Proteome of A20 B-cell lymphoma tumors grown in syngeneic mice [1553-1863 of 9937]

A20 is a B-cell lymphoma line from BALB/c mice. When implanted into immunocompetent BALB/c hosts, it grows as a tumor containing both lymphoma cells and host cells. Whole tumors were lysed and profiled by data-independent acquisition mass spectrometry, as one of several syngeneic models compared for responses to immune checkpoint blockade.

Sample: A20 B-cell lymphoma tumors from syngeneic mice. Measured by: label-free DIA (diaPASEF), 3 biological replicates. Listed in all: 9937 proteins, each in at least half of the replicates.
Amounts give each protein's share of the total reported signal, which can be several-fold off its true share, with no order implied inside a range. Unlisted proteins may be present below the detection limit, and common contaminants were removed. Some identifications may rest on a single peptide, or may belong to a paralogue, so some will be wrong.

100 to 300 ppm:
{"Gene": "Aatf", "Name": "Protein AATF"}
{"Gene": "Acaa1a", "Name": "3-ketoacyl-CoA thiolase A, peroxisomal"}
{"Gene": "Acaca", "Name": "Acetyl-CoA carboxylase 1"}
{"Gene": "Acacb", "Name": "Acetyl-CoA carboxylase 2"}
{"Gene": "Acadvl", "Name": "Very long-chain specific acyl-CoA dehydrogenase, mitochondrial"}
{"Gene": "Acbd3", "Name": "Golgi resident protein GCP60"}
{"Gene": "Acox3", "Name": "Peroxisomal acyl-coenzyme A oxidase 3"}
{"Gene": "Acta1", "Name": "Actin, alpha skeletal muscle"}
{"Gene": "Actn2", "Name": "Alpha-actinin-2"}
{"Gene": "Adar", "Name": "Double-stranded RNA-specific adenosine deaminase"}
{"Gene": "Adrm1", "Name": "Proteasomal ubiquitin receptor ADRM1"}
{"Gene": "Agk", "Name": "Acylglycerol kinase, mitochondrial"}
{"Gene": "Ap2s1", "Name": "AP-2 complex subunit sigma"}
{"Gene": "Aqr", "Name": "RNA helicase aquarius"}
{"Gene": "Arf4", "Name": "ADP-ribosylation factor 4"}
{"Gene": "Armc10", "Name": "Armadillo repeat-containing protein 10"}
{"Gene": "Bid", "Name": "BH3-interacting domain death agonist"}
{"Gene": "Cd200", "Name": "OX-2 membrane glycoprotein"}
{"Gene": "Clns1a", "Name": "Methylosome subunit pICln"}
{"Gene": "Cnn2", "Name": "Calponin-2"}
{"Gene": "Cpsf2", "Name": "Cleavage and polyadenylation specificity factor subunit 2"}
{"Gene": "Crmp1", "Name": "Dihydropyrimidinase-related protein 1"}
{"Gene": "Csde1", "Name": "Cold shock domain-containing protein E1"}
{"Gene": "Cstf3", "Name": "Cleavage stimulation factor subunit 3"}
{"Gene": "Ctnnbl1", "Name": "Beta-catenin-like protein 1"}
{"Gene": "Dcaf13", "Name": "DDB1- and CUL4-associated factor 13"}
{"Gene": "Dhrs7b", "Name": "Dehydrogenase/reductase SDR family member 7B"}
{"Gene": "Dnajc3", "Name": "DnaJ homolog subfamily C member 3"}
{"Gene": "Drg2", "Name": "Developmentally-regulated GTP-binding protein 2"}
{"Gene": "Ecpas", "Name": "Proteasome adapter and scaffold protein ECM29"}
{"Gene": "Eef1e1", "Name": "Eukaryotic translation elongation factor 1 epsilon-1"}
{"Gene": "Eif5b", "Name": "Eukaryotic translation initiation factor 5B"}
{"Gene": "Erlin1", "Name": "Erlin-1"}
{"Gene": "Exosc9", "Name": "Exosome complex component RRP45"}
{"Gene": "Fcrla", "Name": "Fc receptor-like A"}
{"Gene": "Fnbp4", "Name": "Formin-binding protein 4"}
{"Gene": "Fxr2", "Name": "RNA-binding protein FXR2"}
{"Gene": "Galnt11", "Name": "Polypeptide N-acetylgalactosaminyltransferase 11"}
{"Gene": "Gnb3", "Name": "Guanine nucleotide-binding protein G(I)/G(S)/G(T) subunit beta-3"}
{"Gene": "Gps1", "Name": "COP9 signalosome complex subunit 1"}
{"Gene": "Gsto1", "Name": "Glutathione S-transferase omega-1"}
{"Gene": "Gtpbp1", "Name": "GTP-binding protein 1"}
{"Gene": "Gusb", "Name": "Beta-glucuronidase"}
{"Gene": "Hexb", "Name": "Beta-hexosaminidase subunit beta"}
{"Gene": "Icam2", "Name": "Intercellular adhesion molecule 2"}
{"Gene": "Ide", "Name": "Insulin-degrading enzyme"}
{"Gene": "Imp3", "Name": "U3 small nucleolar ribonucleoprotein protein IMP3"}
{"Gene": "Irgm1", "Name": "Immunity-related GTPase family M protein 1"}
{"Gene": "Ist1", "Name": "IST1 homolog"}
{"Gene": "Kif21a", "Name": "Kinesin-like protein KIF21A"}
{"Gene": "Lpcat1", "Name": "Lysophosphatidylcholine acyltransferase 1"}
{"Gene": "Lpcat3", "Name": "Lysophospholipid acyltransferase 5"}
{"Gene": "Lss", "Name": "Lanosterol synthase"}
{"Gene": "Luc7l", "Name": "Putative RNA-binding protein Luc7-like 1"}
{"Gene": "Lzic", "Name": "Protein LZIC"}
{"Gene": "Mak16", "Name": "Protein MAK16 homolog"}
{"Gene": "Man1a1", "Name": "Mannosyl-oligosaccharide 1,2-alpha-mannosidase IA"}
{"Gene": "Mcam", "Name": "Cell surface glycoprotein MUC18"}
{"Gene": "Mob1a", "Name": "MOB kinase activator 1A"}
{"Gene": "Mocs3", "Name": "Adenylyltransferase and sulfurtransferase MOCS3"}
{"Gene": "Mrpl37", "Name": "Large ribosomal subunit protein mL37"}
{"Gene": "Mrpl41", "Name": "Large ribosomal subunit protein mL41"}
{"Gene": "Mrpl50", "Name": "Large ribosomal subunit protein mL50"}
{"Gene": "Mrpl9", "Name": "Large ribosomal subunit protein bL9m"}
{"Gene": "Mrps15", "Name": "Small ribosomal subunit protein uS15m"}
{"Gene": "Mrps22", "Name": "Small ribosomal subunit protein mS22"}
{"Gene": "Mrps23", "Name": "Small ribosomal subunit protein mS23"}
{"Gene": "Mrps6", "Name": "Small ribosomal subunit protein bS6m"}
{"Gene": "mt-Co3", "Name": "Cytochrome c oxidase subunit 3"}
{"Gene": "Mtarc2", "Name": "Mitochondrial amidoxime reducing component 2"}
{"Gene": "Mtmr14", "Name": "Phosphatidylinositol-3,5-bisphosphate 3-phosphatase MTMR14"}
{"Gene": "Mvd", "Name": "Diphosphomevalonate decarboxylase"}
{"Gene": "Naa16", "Name": "N-alpha-acetyltransferase 16, NatA auxiliary subunit"}
{"Gene": "Nrdc", "Name": "Nardilysin"}
{"Gene": "Nudcd2", "Name": "NudC domain-containing protein 2"}
{"Gene": "Opa1", "Name": "Dynamin-like GTPase OPA1, mitochondrial"}
{"Gene": "Pgp", "Name": "Glycerol-3-phosphate phosphatase"}
{"Gene": "Phpt1", "Name": "14 kDa phosphohistidine phosphatase"}
{"Gene": "Plaa", "Name": "Phospholipase A-2-activating protein"}
{"Gene": "Plec", "Name": "Plectin"}
{"Gene": "Plp2", "Name": "Proteolipid protein 2"}
{"Gene": "Pola2", "Name": "DNA polymerase alpha subunit B"}
{"Gene": "Polr2h", "Name": "DNA-directed RNA polymerases I, II, and III subunit RPABC3"}
{"Gene": "Ppat", "Name": "Amidophosphoribosyltransferase"}
{"Gene": "Ppif", "Name": "Peptidyl-prolyl cis-trans isomerase F, mitochondrial"}
{"Gene": "Ppih", "Name": "Peptidyl-prolyl cis-trans isomerase H"}
{"Gene": "Praf2", "Name": "PRA1 family protein 2"}
{"Gene": "Psmc5", "Name": "26S proteasome regulatory subunit 8"}
{"Gene": "Ptbp2", "Name": "Polypyrimidine tract-binding protein 2"}
{"Gene": "Rad23a", "Name": "UV excision repair protein RAD23 homolog A"}
{"Gene": "Rfc3", "Name": "Replication factor C subunit 3"}
{"Gene": "Rftn1", "Name": "Raftlin"}
{"Gene": "Rhot1", "Name": "Mitochondrial Rho GTPase 1"}
{"Gene": "Rpa3", "Name": "Replication protein A 14 kDa subunit"}
{"Gene": "Rps29", "Name": "Small ribosomal subunit protein uS14"}
{"Gene": "S100a6", "Name": "Protein S100-A6"}
{"Gene": "Sap18", "Name": "Histone deacetylase complex subunit SAP18"}
{"Gene": "Sart3", "Name": "Spliceosome associated factor 3, U4/U6 recycling protein"}
{"Gene": "Sec31a", "Name": "Protein transport protein Sec31A"}
{"Gene": "Serinc3", "Name": "Serine incorporator 3"}
{"Gene": "Serpina3n", "Name": "Serine protease inhibitor A3N"}
{"Gene": "Sh2d3c", "Name": "SH2 domain-containing protein 3C"}
{"Gene": "Snw1", "Name": "SNW domain-containing protein 1"}
{"Gene": "Snx15", "Name": "Sorting nexin-15"}
{"Gene": "Snx3", "Name": "Sorting nexin-3"}
{"Gene": "Spcs1", "Name": "Signal peptidase complex subunit 1"}
{"Gene": "Ssbp1", "Name": "Single-stranded DNA-binding protein, mitochondrial"}
{"Gene": "Stt3b", "Name": "Dolichyl-diphosphooligosaccharide--protein glycosyltransferase subunit STT3B"}
{"Gene": "Suclg2", "Name": "Succinate--CoA ligase [GDP-forming] subunit beta, mitochondrial"}
{"Gene": "Sympk", "Name": "Symplekin"}
{"Gene": "Tbcb", "Name": "Tubulin-folding cofactor B"}
{"Gene": "Thy1", "Name": "Thy-1 membrane glycoprotein"}
{"Gene": "Tmco1", "Name": "Calcium load-activated calcium channel"}
{"Gene": "Tmem214", "Name": "Transmembrane protein 214"}
{"Gene": "Tmem87a", "Name": "Transmembrane protein 87A"}
{"Gene": "Tnpo2", "Name": "Transportin-2"}
{"Gene": "Tomm22", "Name": "Mitochondrial import receptor subunit TOM22 homolog"}
{"Gene": "Ttll12", "Name": "Tubulin--tyrosine ligase-like protein 12"}
{"Gene": "Ublcp1", "Name": "Ubiquitin-like domain-containing CTD phosphatase 1"}
{"Gene": "Ufl1", "Name": "E3 UFM1-protein ligase 1"}
{"Gene": "Wars2", "Name": "Tryptophan--tRNA ligase, mitochondrial"}
{"Gene": "Wasf2", "Name": "Actin-binding protein WASF2"}
{"Gene": "Wdr18", "Name": "WD repeat-containing protein 18"}
{"Gene": "Xrn2", "Name": "5'-3' exoribonuclease 2"}
{"Gene": "Znf207", "Name": "BUB3-interacting and GLEBS motif-containing protein ZNF207"}

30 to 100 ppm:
{"Gene": "Acad10", "Protein name": "Acyl-CoA dehydrogenase family member 10"}
{"Gene": "Acsl3", "Protein name": "Fatty acid CoA ligase Acsl3"}
{"Gene": "Ada", "Protein name": "Adenosine deaminase"}
{"Gene": "Aimp2", "Protein name": "Aminoacyl tRNA synthase complex-interacting multifunctional protein 2"}
{"Gene": "Aip", "Protein name": "AH receptor-interacting protein"}
{"Gene": "Akap8", "Protein name": "A-kinase anchor protein 8"}
{"Gene": "Aldh16a1", "Protein name": "Aldehyde dehydrogenase family 16 member A1"}
{"Gene": "Aldh3a1", "Protein name": "Aldehyde dehydrogenase, dimeric NADP-preferring"}
{"Gene": "Ap1m1", "Protein name": "AP-1 complex subunit mu-1"}
{"Gene": "Ap2m1", "Protein name": "AP-2 complex subunit mu"}
{"Gene": "Armc1", "Protein name": "Armadillo repeat-containing protein 1"}
{"Gene": "Atp12a", "Protein name": "Potassium-transporting ATPase alpha chain 2"}
{"Gene": "Atp13a1", "Protein name": "Endoplasmic reticulum transmembrane helix translocase"}
{"Gene": "Atp2b1", "Protein name": "Plasma membrane calcium-transporting ATPase 1"}
{"Gene": "Atp6v1g2", "Protein name": "V-type proton ATPase subunit G 2"}
{"Gene": "Atp6v1h", "Protein name": "V-type proton ATPase subunit H"}
{"Gene": "Atxn2l", "Protein name": "Ataxin-2-like protein"}
{"Gene": "Bag6", "Protein name": "Large proline-rich protein BAG6"}
{"Gene": "Bola1", "Protein name": "BolA-like protein 1"}
{"Gene": "Brix1", "Protein name": "Ribosome biogenesis protein BRX1 homolog"}
{"Gene": "Cd19", "Protein name": "B-lymphocyte antigen CD19"}
{"Gene": "Cdc73", "Protein name": "Parafibromin"}
{"Gene": "Cers2", "Protein name": "Ceramide synthase 2"}
{"Gene": "Chd4", "Protein name": "Chromodomain-helicase-DNA-binding protein 4"}
{"Gene": "Cnih4", "Protein name": "Protein cornichon homolog 4"}
{"Gene": "Comtd1", "Protein name": "Catechol O-methyltransferase domain-containing protein 1"}
{"Gene": "Cope", "Protein name": "Coatomer subunit epsilon"}
{"Gene": "Cops4", "Protein name": "COP9 signalosome complex subunit 4"}
{"Gene": "Coq9", "Protein name": "Ubiquinone biosynthesis protein COQ9, mitochondrial"}
{"Gene": "Coro1c", "Protein name": "Coronin-1C"}
{"Gene": "Coro7", "Protein name": "Coronin-7"}
{"Gene": "Cpne8", "Protein name": "Copine-8"}
{"Gene": "Cr1l", "Protein name": "Complement component receptor 1-like protein"}
{"Gene": "Crlf3", "Protein name": "Cytokine receptor-like factor 3"}
{"Gene": "Crnkl1", "Protein name": "Crooked neck-like protein 1"}
{"Gene": "Ctse", "Protein name": "Cathepsin E"}
{"Gene": "Cyp20a1", "Protein name": "Cytochrome P450 20A1"}
{"Gene": "Ddx52", "Protein name": "Probable ATP-dependent RNA helicase DDX52"}
{"Gene": "Dhodh", "Protein name": "Dihydroorotate dehydrogenase (quinone), mitochondrial"}
{"Gene": "Dnm2", "Protein name": "Dynamin-2"}
{"Gene": "Dpysl4", "Protein name": "Dihydropyrimidinase-related protein 4"}
{"Gene": "Drg1", "Protein name": "Developmentally-regulated GTP-binding protein 1"}
{"Gene": "Ebna1bp2", "Protein name": "Probable rRNA-processing protein EBP2"}
{"Gene": "Echdc1", "Protein name": "Ethylmalonyl-CoA decarboxylase"}
{"Gene": "Eif2b5", "Protein name": "Translation initiation factor eIF2B subunit epsilon"}
{"Gene": "Eif4g2", "Protein name": "Eukaryotic translation initiation factor 4 gamma 2"}
{"Gene": "Emc4", "Protein name": "ER membrane protein complex subunit 4"}
{"Gene": "Emc7", "Protein name": "Endoplasmic reticulum membrane protein complex subunit 7"}
{"Gene": "Emc8", "Protein name": "ER membrane protein complex subunit 8"}
{"Gene": "Endod1", "Protein name": "Endonuclease domain-containing 1 protein"}
{"Gene": "Exosc1", "Protein name": "Exosome complex component CSL4"}
{"Gene": "Exosc4", "Protein name": "Exosome complex component RRP41"}
{"Gene": "Fam162a", "Protein name": "Protein FAM162A"}
{"Gene": "Far1", "Protein name": "Fatty acyl-CoA reductase 1"}
{"Gene": "Fundc2", "Protein name": "FUN14 domain-containing protein 2"}
{"Gene": "Gcat", "Protein name": "2-amino-3-ketobutyrate coenzyme A ligase, mitochondrial"}
{"Gene": "Glul", "Protein name": "Glutamine synthetase"}
{"Gene": "Gpx3", "Protein name": "Glutathione peroxidase 3"}
{"Gene": "Gspt1", "Protein name": "Eukaryotic peptide chain release factor GTP-binding subunit ERF3A"}
{"Gene": "Gspt2", "Protein name": "Eukaryotic peptide chain release factor GTP-binding subunit ERF3B"}
{"Gene": "Gsr", "Protein name": "Glutathione reductase, mitochondrial"}
{"Gene": "Gstt3", "Protein name": "Glutathione S-transferase theta-3"}
{"Gene": "H2bc1", "Protein name": "Histone H2B type 1-A"}
{"Gene": "Heatr3", "Protein name": "HEAT repeat-containing protein 3"}
{"Gene": "Higd1a", "Protein name": "HIG1 domain family member 1A, mitochondrial"}
{"Gene": "Hira", "Protein name": "Protein HIRA"}
{"Gene": "Hp1bp3", "Protein name": "Heterochromatin protein 1-binding protein 3"}
{"Gene": "Hspg2", "Protein name": "Basement membrane-specific heparan sulfate proteoglycan core protein"}
{"Gene": "Htra2", "Protein name": "Serine protease HTRA2, mitochondrial"}
{"Gene": "Igf2r", "Protein name": "Cation-independent mannose-6-phosphate receptor"}
{"Gene": "Inpp5d", "Protein name": "Phosphatidylinositol 3,4,5-trisphosphate 5-phosphatase 1"}
{"Gene": "Kpna1", "Protein name": "Importin subunit alpha-5"}
{"Gene": "Lancl1", "Protein name": "Glutathione S-transferase LANCL1"}
{"Gene": "Larp1", "Protein name": "La-related protein 1"}
{"Gene": "Lrrc8d", "Protein name": "Volume-regulated anion channel subunit LRRC8D"}
{"Gene": "Lyn", "Protein name": "Tyrosine-protein kinase Lyn"}
{"Gene": "Lyz2", "Protein name": "Lysozyme C-2"}
{"Gene": "Magt1", "Protein name": "Dolichyl-diphosphooligosaccharide--protein glycosyltransferase subunit MAGT1"}
{"Gene": "Map4k1", "Protein name": "Mitogen-activated protein kinase kinase kinase kinase 1"}
{"Gene": "Mccc1", "Protein name": "Methylcrotonoyl-CoA carboxylase subunit alpha, mitochondrial"}
{"Gene": "Mmut", "Protein name": "Methylmalonyl-CoA mutase, mitochondrial"}
{"Gene": "Mob4", "Protein name": "MOB-like protein phocein"}
{"Gene": "Mphosph10", "Protein name": "U3 small nucleolar ribonucleoprotein protein MPP10"}
{"Gene": "Mrpl14", "Protein name": "Large ribosomal subunit protein uL14m"}
{"Gene": "Mrpl18", "Protein name": "Large ribosomal subunit protein uL18m"}
{"Gene": "Mrpl23", "Protein name": "Large ribosomal subunit protein uL23m"}
{"Gene": "Mrpl35", "Protein name": "Large ribosomal subunit protein bL35m"}
{"Gene": "Mrpl39", "Protein name": "Large ribosomal subunit protein mL39"}
{"Gene": "Mrps7", "Protein name": "Small ribosomal subunit protein uS7m"}
{"Gene": "Msh2", "Protein name": "DNA mismatch repair protein Msh2"}
{"Gene": "Msi2", "Protein name": "RNA-binding protein Musashi homolog 2"}
{"Gene": "Mthfd2", "Protein name": "Bifunctional methylenetetrahydrofolate dehydrogenase/cyclohydrolase, mitochondrial"}
{"Gene": "Mycbp", "Protein name": "c-Myc-binding protein"}
{"Gene": "Myef2", "Protein name": "Myelin expression factor 2"}
{"Gene": "Myh14", "Protein name": "Myosin-14"}
{"Gene": "Myof", "Protein name": "Myoferlin"}
{"Gene": "Nae1", "Protein name": "NEDD8-activating enzyme E1 regulatory subunit"}
{"Gene": "Nars2", "Protein name": "Asparaginyl-tRNA synthetase"}
{"Gene": "Nckap1l", "Protein name": "Nck-associated protein 1-like"}
{"Gene": "Ncln", "Protein name": "BOS complex subunit NCLN"}
{"Gene": "Ndufs5", "Protein name": "NADH dehydrogenase [ubiquinone] iron-sulfur protein 5"}
{"Gene": "Nek7", "Protein name": "Serine/threonine-protein kinase Nek7"}
{"Gene": "Nfs1", "Protein name": "Cysteine desulfurase"}
{"Gene": "Nid1", "Protein name": "Nidogen-1"}
{"Gene": "Nle1", "Protein name": "Notchless protein homolog 1"}
{"Gene": "Npepl1", "Protein name": "Probable aminopeptidase NPEPL1"}
{"Gene": "Npm3", "Protein name": "Nucleoplasmin-3"}
{"Gene": "Nup50", "Protein name": "Nuclear pore complex protein Nup50"}
{"Gene": "Nvl", "Protein name": "Nuclear valosin-containing protein-like"}
{"Gene": "Pacsin2", "Protein name": "Protein kinase C and casein kinase substrate in neurons protein 2"}
{"Gene": "Pam16", "Protein name": "Mitochondrial import inner membrane translocase subunit TIM16"}
{"Gene": "Pdcd10", "Protein name": "Programmed cell death protein 10"}
{"Gene": "Pgap1", "Protein name": "GPI inositol-deacylase"}
{"Gene": "Pigk", "Protein name": "GPI-anchor transamidase"}
{"Gene": "Plek", "Protein name": "Pleckstrin"}
{"Gene": "Plg", "Protein name": "Plasminogen"}
{"Gene": "Pol", "Protein name": "Retrovirus-related Pol polyprotein"}
{"Gene": "Poldip2", "Protein name": "Polymerase delta-interacting protein 2"}
{"Gene": "Poldip3", "Protein name": "Polymerase delta-interacting protein 3"}
{"Gene": "Polr2c", "Protein name": "DNA-directed RNA polymerase II subunit RPB3"}
{"Gene": "Pom121", "Protein name": "Nuclear envelope pore membrane protein POM 121"}
{"Gene": "Ppie", "Protein name": "Peptidyl-prolyl cis-trans isomerase E"}
{"Gene": "Ppp1cb", "Protein name": "Serine/threonine-protein phosphatase PP1-beta catalytic subunit"}
{"Gene": "Ppp2ca", "Protein name": "Serine/threonine-protein phosphatase 2A catalytic subunit alpha isoform"}
{"Gene": "Prps2", "Protein name": "Ribose-phosphate pyrophosphokinase 2"}
{"Gene": "Psmd9", "Protein name": "26S proteasome non-ATPase regulatory subunit 9"}
{"Gene": "Ptrh2", "Protein name": "Peptidyl-tRNA hydrolase 2, mitochondrial"}
{"Gene": "Purb", "Protein name": "Transcriptional regulator protein Pur-beta"}
{"Gene": "Pus1", "Protein name": "Pseudouridylate synthase 1 homolog"}
{"Gene": "Pwp1", "Protein name": "Periodic tryptophan protein 1 homolog"}
{"Gene": "Q3UE31", "Protein name": "Uncharacterized protein KIAA0930 homolog"}
{"Gene": "Rab22a", "Protein name": "Ras-related protein Rab-22A"}
{"Gene": "Rab8b", "Protein name": "Ras-related protein Rab-8B"}
{"Gene": "Raver1", "Protein name": "Ribonucleoprotein PTB-binding 1"}
{"Gene": "Rbm22", "Protein name": "Pre-mRNA-splicing factor RBM22"}
{"Gene": "Rbm28", "Protein name": "RNA-binding protein 28"}
{"Gene": "Rbm34", "Protein name": "RNA-binding protein 34"}
{"Gene": "Rheb", "Protein name": "GTP-binding protein Rheb"}
{"Gene": "Ripk3", "Protein name": "Receptor-interacting serine/threonine-protein kinase 3"}
{"Gene": "Rpl38", "Protein name": "Large ribosomal subunit protein eL38"}
{"Gene": "Rps6kb2", "Protein name": "Ribosomal protein S6 kinase beta-2"}
{"Gene": "Rrbp1", "Protein name": "Ribosome-binding protein 1"}
{"Gene": "Sart1", "Protein name": "U4/U6.U5 tri-snRNP-associated protein 1"}
{"Gene": "Sbds", "Protein name": "Ribosome maturation protein SBDS"}
{"Gene": "Scamp2", "Protein name": "Secretory carrier-associated membrane protein 2"}
{"Gene": "Sdhd", "Protein name": "Succinate dehydrogenase [ubiquinone] cytochrome b small subunit, mitochondrial"}
{"Gene": "Serpina3f", "Protein name": "Serine protease inhibitor A3F"}
{"Gene": "Serpinc1", "Protein name": "Antithrombin-III"}
{"Gene": "Sh3gl1", "Protein name": "Endophilin-A2"}
{"Gene": "Slc25a17", "Protein name": "Peroxisomal membrane protein PMP34"}
{"Gene": "Slc25a19", "Protein name": "Mitochondrial thiamine pyrophosphate carrier"}
{"Gene": "Slc25a20", "Protein name": "Mitochondrial carnitine/acylcarnitine carrier protein"}
{"Gene": "Slc7a5", "Protein name": "Large neutral amino acids transporter small subunit 1"}
{"Gene": "Slirp", "Protein name": "SRA stem-loop-interacting RNA-binding protein, mitochondrial"}
{"Gene": "Smap2", "Protein name": "Stromal membrane-associated protein 2"}
{"Gene": "Smarcc2", "Protein name": "SWI/SNF complex subunit SMARCC2"}
{"Gene": "Sms", "Protein name": "Spermine synthase"}
{"Gene": "Snx12", "Protein name": "Sorting nexin-12"}
{"Gene": "Snx2", "Protein name": "Sorting nexin-2"}
{"Gene": "Snx5", "Protein name": "Sorting nexin-5"}
{"Gene": "Snx6", "Protein name": "Sorting nexin-6"}
{"Gene": "Socs7", "Protein name": "Suppressor of cytokine signaling 7"}
{"Gene": "Spint2", "Protein name": "Kunitz-type protease inhibitor 2"}
{"Gene": "Sptb", "Protein name": "Spectrin beta chain, erythrocytic"}
{"Gene": "Stk4", "Protein name": "Serine/threonine-protein kinase 4"}
{"Gene": "Tars2", "Protein name": "Threonine--tRNA ligase, mitochondrial"}
{"Gene": "Tbc1d15", "Protein name": "TBC1 domain family member 15"}
{"Gene": "Tbc1d17", "Protein name": "TBC1 domain family member 17"}
{"Gene": "Tex10", "Protein name": "Testis-expressed protein 10"}
{"Gene": "Timm13", "Protein name": "Mitochondrial import inner membrane translocase subunit Tim13"}
{"Gene": "Tmem131l", "Protein name": "Transmembrane protein 131-like"}
{"Gene": "Tmem258", "Protein name": "Dolichyl-diphosphooligosaccharide--protein glycosyltransferase subunit TMEM258"}
{"Gene": "Tmem43", "Protein name": "Transmembrane protein 43"}
{"Gene": "Tnpo3", "Protein name": "Transportin-3"}
{"Gene": "Trmt11", "Protein name": "tRNA (guanine(10)-N(2))-methyltransferase TRMT11"}
{"Gene": "Troap", "Protein name": "Tastin"}
{"Gene": "Uba6", "Protein name": "Ubiquitin-like modifier-activating enzyme 6"}
{"Gene": "Ube3a", "Protein name": "Ubiquitin-protein ligase E3A"}
{"Gene": "Unc93b1", "Protein name": "Protein unc-93 homolog B1"}
{"Gene": "Uqcrq", "Protein name": "Cytochrome b-c1 complex subunit 8"}
{"Gene": "Vma22", "Protein name": "Vacuolar ATPase assembly protein VMA22"}
{"Gene": "Wdr74", "Protein name": "WD repeat-containing protein 74"}
{"Gene": "Xpnpep1", "Protein name": "Xaa-Pro aminopeptidase 1"}
{"Gene": "Yars2", "Protein name": "Tyrosine--tRNA ligase, mitochondrial"}
{"Gene": "Ythdf3", "Protein name": "YTH domain-containing family protein 3"}
{"Gene": "Zcchc8", "Protein name": "Zinc finger CCHC domain-containing protein 8"}